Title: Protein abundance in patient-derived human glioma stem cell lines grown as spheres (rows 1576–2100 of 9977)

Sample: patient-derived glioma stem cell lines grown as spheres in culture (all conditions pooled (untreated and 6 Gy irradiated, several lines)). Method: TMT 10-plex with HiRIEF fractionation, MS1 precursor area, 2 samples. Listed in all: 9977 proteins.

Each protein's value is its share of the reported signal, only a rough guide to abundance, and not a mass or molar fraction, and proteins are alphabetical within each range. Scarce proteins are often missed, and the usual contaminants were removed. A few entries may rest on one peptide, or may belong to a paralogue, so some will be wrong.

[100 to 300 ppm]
AASDHPPT, L-aminoadipate-semialdehyde dehydrogenase-phosphopantetheinyl transferase
ACAD9, Complex I assembly factor ACAD9, mitochondrial
ACADSB, Short/branched chain specific acyl-CoA dehydrogenase, mitochondrial
ACP1, Low molecular weight phosphotyrosine protein phosphatase
ACTL6A, Actin-like protein 6A
ADD1, Alpha-adducin
AGXT, Alanine--glyoxylate aminotransferase
AKR7A2, Aflatoxin B1 aldehyde reductase member 2
ALDH3A2, Aldehyde dehydrogenase family 3 member A2
ALDH6A1, Methylmalonate-semialdehyde/malonate-semialdehyde dehydrogenase [acylating], mitochondrial
ALG1, Chitobiosyldiphosphodolichol beta-mannosyltransferase
ANAPC4, Anaphase-promoting complex subunit 4
ANKLE2, Ankyrin repeat and LEM domain-containing protein 2
ANKRD13A, Ankyrin repeat domain-containing protein 13A
ANXA7, Annexin A7
AP3D1, AP-3 complex subunit delta-1
APOO, MICOS complex subunit MIC26
ARHGAP32, Rho GTPase-activating protein 32
ARID1A, AT-rich interactive domain-containing protein 1A
ARPC1B, Actin-related protein 2/3 complex subunit 1B
ARPC5L, Actin-related protein 2/3 complex subunit 5-like protein
ARPP19, cAMP-regulated phosphoprotein 19
ATP13A1, Endoplasmic reticulum transmembrane helix translocase
ATP6V1C1, V-type proton ATPase subunit C 1
ATP6V1G1, V-type proton ATPase subunit G 1
ATP6V1H, V-type proton ATPase subunit H
ATR, Serine/threonine-protein kinase ATR
B3GALNT2, UDP-GalNAc:beta-1,3-N-acetylgalactosaminyltransferase 2
BAG2, BAG family molecular chaperone regulator 2
BCHE, Cholinesterase
BLVRB, Flavin reductase (NADPH)
BPNT2, Golgi-resident adenosine 3',5'-bisphosphate 3'-phosphatase
BRAF, Serine/threonine-protein kinase B-raf
BRD4, Bromodomain-containing protein 4
BTF3L4, Transcription factor BTF3 homolog 4
BYSL, Bystin
C19orf53, Leydig cell tumor 10 kDa protein homolog
CASK, Peripheral plasma membrane protein CASK
CAVIN1, Caveolae-associated protein 1
CBFB, Core-binding factor subunit beta
CD47, Leukocyte surface antigen CD47
CDC42BPB, Serine/threonine-protein kinase MRCK beta
CEMIP2, Cell surface hyaluronidase CEMIP2
CENPL, Centromere protein L
CFDP1, Craniofacial development protein 1
CHTOP, Chromatin target of PRMT1 protein
CISD2, CDGSH iron-sulfur domain-containing protein 2
CLIP2, CAP-Gly domain-containing linker protein 2
CRABP2, Cellular retinoic acid-binding protein 2
CROCC, Rootletin
CSNK1A1, Casein kinase I isoform alpha
CSNK2A2, Casein kinase II subunit alpha'
CTNND2, Catenin delta-2
CTSB, Cathepsin B
CWC27, Spliceosome-associated protein CWC27 homolog
DAG1, Dystroglycan 1
DCLK2, Serine/threonine-protein kinase DCLK2
DCPS, m7GpppX diphosphatase
DDX20, Probable ATP-dependent RNA helicase DDX20
DHX30, ATP-dependent RNA helicase DHX30
DHX36, ATP-dependent DNA/RNA helicase DHX36
DKC1, H/ACA ribonucleoprotein complex subunit DKC1
DNAAF5, Dynein axonemal assembly factor 5
DNAJB14, DnaJ homolog subfamily B member 14
DNAJC3, DnaJ homolog subfamily C member 3
DNM1, Dynamin-1
DNMBP, Dynamin-binding protein
DNMT1, DNA (cytosine-5)-methyltransferase 1
DYNC1LI1, Cytoplasmic dynein 1 light intermediate chain 1
EDEM2, ER degradation-enhancing alpha-mannosidase-like protein 2
EEF1E1, Eukaryotic translation elongation factor 1 epsilon-1
EFHD2, EF-hand domain-containing protein D2
EFL1, Elongation factor-like GTPase 1
EIF2B2, Translation initiation factor eIF2B subunit beta
EIF2B3, Translation initiation factor eIF2B subunit gamma
EIF3K, Eukaryotic translation initiation factor 3 subunit K
EIF3M, Eukaryotic translation initiation factor 3 subunit M
EIF4A2, Eukaryotic initiation factor 4A-II
ELOA, Elongin-A
ELOB, Elongin-B
EPHA2, Ephrin type-A receptor 2
EPS15L1, Epidermal growth factor receptor substrate 15-like 1
ERAP2, Endoplasmic reticulum aminopeptidase 2
ERLIN1, Erlin-1
ETNK1, Ethanolamine kinase 1
FAF2, FAS-associated factor 2
FAM162A, Protein FAM162A
FAM222B, Protein FAM222B
FAM98B, Protein FAM98B
FANCI, Fanconi anemia group I protein
FNBP1L, Formin-binding protein 1-like
FOXK2, Forkhead box protein K2
GAA, Lysosomal alpha-glucosidase
GBA1, Lysosomal acid glucosylceramidase
GCC1, GRIP and coiled-coil domain-containing protein 1
GCC2, GRIP and coiled-coil domain-containing protein 2
GLDC, Glycine dehydrogenase (decarboxylating), mitochondrial
GNA13, Guanine nucleotide-binding protein subunit alpha-13
GNL3, Guanine nucleotide-binding protein-like 3
GOLGA3, Golgin subfamily A member 3
GOLM1, Golgi membrane protein 1
GORASP1, Golgi reassembly-stacking protein 1
GPKOW, G-patch domain and KOW motifs-containing protein
GPNMB, Transmembrane glycoprotein NMB
GPT, Alanine aminotransferase 1
GPX1, Glutathione peroxidase 1
GRSF1, G-rich sequence factor 1
GTPBP1, GTP-binding protein 1
HACD3, Very-long-chain (3R)-3-hydroxyacyl-CoA dehydratase 3
HAGH, Hydroxyacylglutathione hydrolase, mitochondrial
HDHD5, Haloacid dehalogenase-like hydrolase domain-containing 5
HELZ, Probable helicase with zinc finger domain
HGS, Hepatocyte growth factor-regulated tyrosine kinase substrate
HIBADH, 3-hydroxyisobutyrate dehydrogenase, mitochondrial
HIBCH, 3-hydroxyisobutyryl-CoA hydrolase, mitochondrial
HMOX2, Heme oxygenase 2
HOXC4, Homeobox protein Hox-C4
HTT, Huntingtin
IGF2R, Cation-independent mannose-6-phosphate receptor
INF2, Inverted formin-2
INO80E, INO80 complex subunit E
INPP5F, Phosphatidylinositide phosphatase SAC2
IPO4, Importin-4
IRF2BPL, Probable E3 ubiquitin-protein ligase IRF2BPL
IRGQ, Immunity-related GTPase family Q protein
ISCU, Iron-sulfur cluster assembly enzyme ISCU
ISY1, Pre-mRNA-splicing factor ISY1 homolog
ITGA2, Integrin alpha-2
ITPR3, Inositol 1,4,5-trisphosphate-gated calcium channel ITPR3
KDM5B, Lysine-specific demethylase 5B
KIAA1217, Sickle tail protein homolog
KIFBP, KIF-binding protein
KLHL20, Kelch-like protein 20
LAMB1, Laminin subunit beta-1
LANCL1, Glutathione S-transferase LANCL1
LRRFIP1, Leucine-rich repeat flightless-interacting protein 1
M6PR, Cation-dependent mannose-6-phosphate receptor
MAEA, E3 ubiquitin-protein transferase MAEA
MAN2B1, Lysosomal alpha-mannosidase
MAP2K4, Dual specificity mitogen-activated protein kinase kinase 4
MAP7D1, MAP7 domain-containing protein 1
MBD3, Methyl-CpG-binding domain protein 3
MBP, Myelin basic protein
MFN1, Mitofusin-1
MGA, MAX gene-associated protein
MIA2, Melanoma inhibitory activity protein 2
MICAL3, [F-actin]-monooxygenase MICAL3
MRPL11, Large ribosomal subunit protein uL11m
MRPL33, Large ribosomal subunit protein bL33m
MRPL4, Large ribosomal subunit protein uL4m
MRPL49, Large ribosomal subunit protein mL49
MRPS6, Small ribosomal subunit protein bS6m
MTHFD1L, Monofunctional C1-tetrahydrofolate synthase, mitochondrial
MYCBP, c-Myc-binding protein
MYO18A, Unconventional myosin-XVIIIa
NAA25, N-alpha-acetyltransferase 25, NatB auxiliary subunit
NAPA, Alpha-soluble NSF attachment protein
NAPG, Gamma-soluble NSF attachment protein
NBAS, NBAS subunit of NRZ tethering complex
NCAPD2, Condensin complex subunit 1
NCBP2, Nuclear cap-binding protein subunit 2
NDUFB5, NADH dehydrogenase [ubiquinone] 1 beta subcomplex subunit 5, mitochondrial
NDUFV2, NADH dehydrogenase [ubiquinone] flavoprotein 2, mitochondrial
NENF, Neudesin
NGDN, Neuroguidin
NRDC, Nardilysin
NT5C, 5'(3')-deoxyribonucleotidase, cytosolic type
NUF2, Kinetochore protein Nuf2
NUP214, Nuclear pore complex protein Nup214
NUP42, Nucleoporin NUP42
NUP50, Nuclear pore complex protein Nup50
OGA, Protein O-GlcNAcase
ORC2, Origin recognition complex subunit 2
PAGR1, PAXIP1-associated glutamate-rich protein 1
PAIP1, Polyadenylate-binding protein-interacting protein 1
PARP4, Protein mono-ADP-ribosyltransferase PARP4
PC, Pyruvate carboxylase, mitochondrial
PCDH10, Protocadherin-10
PCNT, Pericentrin
PCYOX1, Prenylcysteine oxidase 1
PDP1, [Pyruvate dehydrogenase [acetyl-transferring]]-phosphatase 1, mitochondrial
PDS5A, Sister chromatid cohesion protein PDS5 homolog A
PFDN1, Prefoldin subunit 1
PGM2, Phosphopentomutase
PHLDB1, Pleckstrin homology-like domain family B member 1
PICALM, Phosphatidylinositol-binding clathrin assembly protein
PINX1, PIN2/TERF1-interacting telomerase inhibitor 1
PLD3, 5'-3' exonuclease PLD3
PLPBP, Pyridoxal phosphate homeostasis protein
POLR2A, DNA-directed RNA polymerase II subunit RPB1
POP1, Ribonucleases P/MRP protein subunit POP1
PPFIA1, Liprin-alpha-1
PPIE, Peptidyl-prolyl cis-trans isomerase E
PPP1CC, Serine/threonine-protein phosphatase PP1-gamma catalytic subunit
PPP1R10, Serine/threonine-protein phosphatase 1 regulatory subunit 10
PPP3R1, Calcineurin subunit B type 1
PPP4R2, Serine/threonine-protein phosphatase 4 regulatory subunit 2
PRELID1, PRELI domain-containing protein 1, mitochondrial
PRKCA, Protein kinase C alpha type
PRKRA, Interferon-inducible double-stranded RNA-dependent protein kinase activator A
PRMT5, Protein arginine N-methyltransferase 5
PRP4K, Serine/threonine-protein kinase PRP4 homolog
PRPF18, Pre-mRNA-splicing factor 18
PRPF31, U4/U6 small nuclear ribonucleoprotein Prp31
PRPF4, U4/U6 small nuclear ribonucleoprotein Prp4
PSMD4, 26S proteasome non-ATPase regulatory subunit 4
PSMD9, 26S proteasome non-ATPase regulatory subunit 9
PYCR1, Pyrroline-5-carboxylate reductase 1, mitochondrial
RAB13, Ras-related protein Rab-13
RAB34, Ras-related protein Rab-34
RAB3GAP2, Rab3 GTPase-activating protein non-catalytic subunit
RAB8B, Ras-related protein Rab-8B
RAD23A, UV excision repair protein RAD23 homolog A
RAD50, DNA repair protein RAD50
RAE1, mRNA export factor RAE1
RAVER1, Ribonucleoprotein PTB-binding 1
RB1, Retinoblastoma-associated protein
RBBP6, E3 ubiquitin-protein ligase RBBP6
RIF1, Telomere-associated protein RIF1
RNF40, E3 ubiquitin-protein ligase BRE1B
RNPEP, Aminopeptidase B
ROCK1, Rho-associated protein kinase 1
RPL21, Large ribosomal subunit protein eL21
RPL29, Large ribosomal subunit protein eL29
RPL37, Large ribosomal subunit protein eL37
RPL3L, Ribosomal protein uL3-like
RPS15A, Small ribosomal subunit protein uS8
RRP1, Ribosomal RNA processing protein 1 homolog A
RRP1B, Ribosomal RNA processing protein 1 homolog B
RSF1, Remodeling and spacing factor 1
SARM1, NAD(+) hydrolase SARM1
SCPEP1, Retinoid-inducible serine carboxypeptidase
SDHB, Succinate dehydrogenase [ubiquinone] iron-sulfur subunit, mitochondrial
SEC23A, Protein transport protein Sec23A
SEC24D, Protein transport protein Sec24D
SEC63, Translocation protein SEC63 homolog
SEH1L, Nucleoporin SEH1
SERF2, Small EDRK-rich factor 2
SF3B6, Splicing factor 3B subunit 6
SGPL1, Sphingosine-1-phosphate lyase 1
SH3GL1, Endophilin-A2
SHC4, SHC-transforming protein 4
SKIC8, Superkiller complex protein 8
SLC1A5, Neutral amino acid transporter B(0)
SLC22A17, Solute carrier family 22 member 17
SLC25A16, Solute carrier family 25 member 16
SLTM, SAFB-like transcription modulator
SMAP, Small acidic protein
SMARCC1, SWI/SNF complex subunit SMARCC1
SNAP23, Synaptosomal-associated protein 23
SNRPB, Small nuclear ribonucleoprotein-associated proteins B and B'
SNRPC, U1 small nuclear ribonucleoprotein C
SNX6, Sorting nexin-6
SPCS3, Signal peptidase complex subunit 3
SPEN, Msx2-interacting protein
SPP1, Osteopontin
SRPK2, SRSF protein kinase 2
SRPRA, Signal recognition particle receptor subunit alpha
SRSF10, Serine/arginine-rich splicing factor 10
SRSF11, Serine/arginine-rich splicing factor 11
SSR1, Translocon-associated protein subunit alpha
STAM, Signal transducing adapter molecule 1
STAU2, Double-stranded RNA-binding protein Staufen homolog 2
STXBP1, Syntaxin-binding protein 1
SUMF2, Inactive C-alpha-formylglycine-generating enzyme 2
SURF6, Surfeit locus protein 6
SYNM, Synemin
TBL3, Transducin beta-like protein 3
TCEA1, Transcription elongation factor A protein 1
TCEAL3, Transcription elongation factor A protein-like 3
TFAM, Transcription factor A, mitochondrial
THOC2, THO complex subunit 2
THUMPD3, tRNA (guanine(6)-N(2))-methyltransferase THUMP3
TICAM2, TIR domain-containing adapter molecule 2
TIGAR, Fructose-2,6-bisphosphatase TIGAR
TINF2, TERF1-interacting nuclear factor 2
TM9SF2, Transmembrane 9 superfamily member 2
TM9SF4, Transmembrane 9 superfamily member 4
TMBIM6, Bax inhibitor 1
TMT1B, Thiol S-methyltransferase TMT1B
TOR1AIP2, Torsin-1A-interacting protein 2
TRIM25, E3 ubiquitin/ISG15 ligase TRIM25
TRIO, Triple functional domain protein
TRIP13, Pachytene checkpoint protein 2 homolog
TRMT10C, tRNA methyltransferase 10 homolog C
TTC9C, Tetratricopeptide repeat protein 9C
TTF2, Transcription termination factor 2
TUT4, Terminal uridylyltransferase 4
UBE2K, Ubiquitin-conjugating enzyme E2 K
UBE2V1, Ubiquitin-conjugating enzyme E2 variant 1
UFD1, Ubiquitin recognition factor in ER-associated degradation protein 1
UPF2, Regulator of nonsense transcripts 2
UVRAG, UV radiation resistance-associated gene protein
VASP, Vasodilator-stimulated phosphoprotein
VGF, Neurosecretory protein VGF
VKORC1, Vitamin K epoxide reductase complex subunit 1
VPS18, Vacuolar protein sorting-associated protein 18 homolog
VPS29, Vacuolar protein sorting-associated protein 29
VTA1, Vacuolar protein sorting-associated protein VTA1 homolog
WASL, Actin nucleation-promoting factor WASL
WBP11, WW domain-binding protein 11
WDR70, WD repeat-containing protein 70
WDR82, WD repeat-containing protein 82
XPO5, Exportin-5
XPOT, Exportin-T
XRN1, 5'-3' exoribonuclease 1
YARS2, Tyrosine--tRNA ligase, mitochondrial
ZC3H15, Zinc finger CCCH domain-containing protein 15
ZC3HAV1, Zinc finger CCCH-type antiviral protein 1
ZFR, Zinc finger RNA-binding protein
ZNF326, DBIRD complex subunit ZNF326
ZNF638, Zinc finger protein 638

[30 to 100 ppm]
AASS, Alpha-aminoadipic semialdehyde synthase, mitochondrial
ABAT, 4-aminobutyrate aminotransferase, mitochondrial
ACO1, Cytoplasmic aconitate hydratase
ACSS2, Acetyl-coenzyme A synthetase, cytoplasmic
ADISSP, Adipose-secreted signaling protein
ADSS2, Adenylosuccinate synthetase isozyme 2
ANK2, Ankyrin-2
ARPC5, Actin-related protein 2/3 complex subunit 5
ATAD1, Outer mitochondrial transmembrane helix translocase
ATP5MK, ATP synthase F(0) complex subunit k, mitochondrial
BLM, RecQ-like DNA helicase BLM
BPNT1, 3'(2'),5'-bisphosphate nucleotidase 1
BPTF, Nucleosome-remodeling factor subunit BPTF
BRF1, Transcription factor IIIB 90 kDa subunit
BRK1, Protein BRICK1
BROX, BRO1 domain-containing protein BROX
C9orf78, Splicing factor C9orf78
CAPN5, Calpain-5
CBSL, Cystathionine beta-synthase-like protein
CCDC50, Coiled-coil domain-containing protein 50
CDC73, Parafibromin
CENPV, Centromere protein V
CEP152, Centrosomal protein of 152 kDa
CERS2, Ceramide synthase 2
CERT1, Ceramide transfer protein
CISD1, CDGSH iron-sulfur domain-containing protein 1
CLCC1, Chloride channel CLIC-like protein 1
CLPTM1, Putative lipid scramblase CLPTM1
CLUH, Clustered mitochondria protein homolog
CNTLN, Centlein
COLGALT1, Procollagen galactosyltransferase 1
CPPED1, Serine/threonine-protein phosphatase CPPED1
CRTAP, Cartilage-associated protein
CSTF3, Cleavage stimulation factor subunit 3
CTDSPL2, CTD small phosphatase-like protein 2
CTR9, RNA polymerase-associated protein CTR9 homolog
CYB5R2, NADH-cytochrome b5 reductase 2
CYRIA, CYFIP-related Rac1 interactor A
CYTH2, Cytohesin-2
DCLK1, Serine/threonine-protein kinase DCLK1
DCTN4, Dynactin subunit 4
DDX19A, ATP-dependent RNA helicase DDX19A
DDX54, ATP-dependent RNA helicase DDX54
DGCR8, Microprocessor complex subunit DGCR8
DHODH, Dihydroorotate dehydrogenase (quinone), mitochondrial
DNAJC9, DnaJ homolog subfamily C member 9
DPY19L1, Protein C-mannosyl-transferase DPY19L1
DUSP3, Dual specificity protein phosphatase 3
EBNA1BP2, Probable rRNA-processing protein EBP2
EFNB1, Ephrin-B1
EHMT1, Histone-lysine N-methyltransferase EHMT1
EIF4EBP2, Eukaryotic translation initiation factor 4E-binding protein 2
ELOVL1, Very long chain fatty acid elongase 1
ELP1, Elongator complex protein 1
ENDOD1, Endonuclease domain-containing 1 protein
EPPK1, Epiplakin
EXOSC2, Exosome complex component RRP4
FAHD1, Oxaloacetate tautomerase FAHD1, mitochondrial
FARP1, FERM, ARHGEF and pleckstrin domain-containing protein 1
FDXR, NADPH:adrenodoxin oxidoreductase, mitochondrial
FKBP14, Peptidyl-prolyl cis-trans isomerase FKBP14
FKBP15, FK506-binding protein 15
FTO, Alpha-ketoglutarate-dependent dioxygenase FTO
FXN, Frataxin, mitochondrial
GEMIN4, Gem-associated protein 4
GNAI3, Guanine nucleotide-binding protein G(i) subunit alpha-3
GOLIM4, Golgi integral membrane protein 4
GPD1L, Glycerol-3-phosphate dehydrogenase 1-like protein
GSTZ1, Maleylacetoacetate isomerase
HK2, Hexokinase-2
HSD17B13, 17-beta-hydroxysteroid dehydrogenase 13
HSPA13, Heat shock 70 kDa protein 13
HSPA4L, Heat shock 70 kDa protein 4L
IFITM3, Interferon-induced transmembrane protein 3
IRS1, Insulin receptor substrate 1
KRTCAP2, Dolichyl-diphosphooligosaccharide--protein glycosyltransferase subunit KCP2
LACTB2, Endoribonuclease LACTB2
LANCL2, LanC-like protein 2
LEMD2, LEM domain-containing protein 2
LMNA, Prelamin-A/C
LMTK2, Serine/threonine-protein kinase LMTK2
LRRFIP2, Leucine-rich repeat flightless-interacting protein 2
LSM12, Protein LSM12
LYAR, Cell growth-regulating nucleolar protein
LYPLA2, Acyl-protein thioesterase 2
MAP1S, Microtubule-associated protein 1S
MAPRE2, Microtubule-associated protein RP/EB family member 2
MARK3, MAP/microtubule affinity-regulating kinase 3
MEPCE, 7SK snRNA methylphosphate capping enzyme
METTL3, N(6)-adenosine-methyltransferase catalytic subunit METTL3
MIPEP, Mitochondrial intermediate peptidase
MMUT, Methylmalonyl-CoA mutase, mitochondrial
MRPL13, Large ribosomal subunit protein uL13m
MRPS16, Small ribosomal subunit protein bS16m
MRPS35, Small ribosomal subunit protein mS35
MTTP, Microsomal triglyceride transfer protein large subunit
MTX2, Metaxin-2
MVD, Diphosphomevalonate decarboxylase
NAGK, N-acetyl-D-glucosamine kinase
NBN, Nibrin
NCLN, BOS complex subunit NCLN
NDUFA5, NADH dehydrogenase [ubiquinone] 1 alpha subcomplex subunit 5
NDUFA9, NADH dehydrogenase [ubiquinone] 1 alpha subcomplex subunit 9, mitochondrial
NDUFB10, NADH dehydrogenase [ubiquinone] 1 beta subcomplex subunit 10
NDUFS3, NADH dehydrogenase [ubiquinone] iron-sulfur protein 3, mitochondrial
NDUFV3, NADH dehydrogenase [ubiquinone] flavoprotein 3, mitochondrial
NELFB, Negative elongation factor B
NOC2L, Nucleolar complex protein 2 homolog
NOP16, Nucleolar protein 16
NOVA1, RNA-binding protein Nova-1
NT5C3A, Cytosolic 5'-nucleotidase 3A
NUP153, Nuclear pore complex protein Nup153
NUP98, Nuclear pore complex protein Nup98-Nup96
OGT, UDP-N-acetylglucosamine--peptide N-acetylglucosaminyltransferase 110 kDa subunit
PAIP2, Polyadenylate-binding protein-interacting protein 2
PARVA, Alpha-parvin
PDCD10, Programmed cell death protein 10
PDHX, Pyruvate dehydrogenase protein X component, mitochondrial
PDLIM1, PDZ and LIM domain protein 1
PDLIM5, PDZ and LIM domain protein 5
PES1, Pescadillo homolog
PHC2, Polyhomeotic-like protein 2
PHF5A, PHD finger-like domain-containing protein 5A
PITPNA, Phosphatidylinositol transfer protein alpha isoform
PLEC, Plectin
POLG, DNA polymerase subunit gamma-1
PPP2R5D, Serine/threonine-protein phosphatase 2A 56 kDa regulatory subunit delta isoform
PPP2R5E, Serine/threonine-protein phosphatase 2A 56 kDa regulatory subunit epsilon isoform
PPP6C, Serine/threonine-protein phosphatase 6 catalytic subunit
PPP6R2, Serine/threonine-protein phosphatase 6 regulatory subunit 2
PRKACA, cAMP-dependent protein kinase catalytic subunit alpha
PRMT3, Protein arginine N-methyltransferase 3
PRPF40B, Pre-mRNA-processing factor 40 homolog B
PRPSAP2, Phosphoribosyl pyrophosphate synthase-associated protein 2
PRRC1, Protein PRRC1
PSME3IP1, PSME3-interacting protein
PSMG1, Proteasome assembly chaperone 1
PSPH, Phosphoserine phosphatase
PTRHD1, Putative peptidyl-tRNA hydrolase PTRHD1
PUS7, Pseudouridylate synthase 7 homolog
PYM1, Partner of Y14 and mago
RAB18, Ras-related protein Rab-18
RAB8A, Ras-related protein Rab-8A
RAP1A, Ras-related protein Rap-1A
RARS2, Probable arginine--tRNA ligase, mitochondrial
RBM17, Splicing factor 45
RBM22, Pre-mRNA-splicing factor RBM22
REXO2, Oligoribonuclease, mitochondrial
RNF213, E3 ubiquitin-protein ligase RNF213
RNMT, mRNA cap guanine-N(7) methyltransferase
RP2, Protein XRP2
RRM2B, Ribonucleoside-diphosphate reductase subunit M2 B
RRP9, U3 small nucleolar RNA-interacting protein 2
S100A1, Protein S100-A1
SAMM50, Sorting and assembly machinery component 50 homolog
SAR1B, Small COPII coat GTPase SAR1B
SCAMP3, Secretory carrier-associated membrane protein 3
SCCPDH, Saccharopine dehydrogenase-like oxidoreductase
SCO1, Protein SCO1 homolog, mitochondrial
SCYL1, N-terminal kinase-like protein
SEC23B, Protein transport protein Sec23B
SELENOH, Selenoprotein H
SEPHS1, Selenide, water dikinase 1
SEPTIN10, Septin-10
SH3PXD2B, SH3 and PX domain-containing protein 2B
SHROOM2, Protein Shroom2
SHROOM3, Protein Shroom3
SHTN1, Shootin-1
SLC12A2, Solute carrier family 12 member 2
SLC25A11, Mitochondrial 2-oxoglutarate/malate carrier protein
SLC4A4, Electrogenic sodium bicarbonate cotransporter 1
SLK, STE20-like serine/threonine-protein kinase
SMNDC1, Survival of motor neuron-related-splicing factor 30
SORBS3, Vinexin
SPAG9, C-Jun-amino-terminal kinase-interacting protein 4
SPR, Sepiapterin reductase
SPTLC2, Serine palmitoyltransferase 2
SQLE, Squalene monooxygenase
SRSF2, Serine/arginine-rich splicing factor 2
STAMBP, STAM-binding protein
STX12, Syntaxin-12
THADA, tRNA (32-2'-O)-methyltransferase regulator THADA
THOC5, THO complex subunit 5
THOP1, Thimet oligopeptidase
TLK1, Serine/threonine-protein kinase tousled-like 1
TMED4, Transmembrane emp24 domain-containing protein 4
TMEM97, Sigma intracellular receptor 2
TP53RK, EKC/KEOPS complex subunit TP53RK
TPX2, Targeting protein for Xklp2
TRAPPC8, Trafficking protein particle complex subunit 8
TRIR, Telomerase RNA component interacting RNase
TSFM, Elongation factor Ts, mitochondrial
TUBGCP4, Gamma-tubulin complex component 4
TXN2, Thioredoxin, mitochondrial
UBE3A, Ubiquitin-protein ligase E3A
UBXN1, UBX domain-containing protein 1
UFL1, E3 UFM1-protein ligase 1
UQCRB, Cytochrome b-c1 complex subunit 7
UTP18, U3 small nucleolar RNA-associated protein 18 homolog
UTRN, Utrophin
VPS33A, Vacuolar protein sorting-associated protein 33A
WDR19, WD repeat-containing protein 19
WDR35, WD repeat-containing protein 35
WDR75, WD repeat-containing protein 75
WDR77, Methylosome protein WDR77
XAB2, Pre-mRNA-splicing factor SYF1
XPO7, Exportin-7
YTHDF3, YTH domain-containing family protein 3
ZEB1, Zinc finger E-box-binding homeobox 1
ZMYM4, Zinc finger MYM-type protein 4
ZNF532, Zinc finger protein 532
ZNF800, Zinc finger protein 800
ZW10, Centromere/kinetochore protein zw10 homolog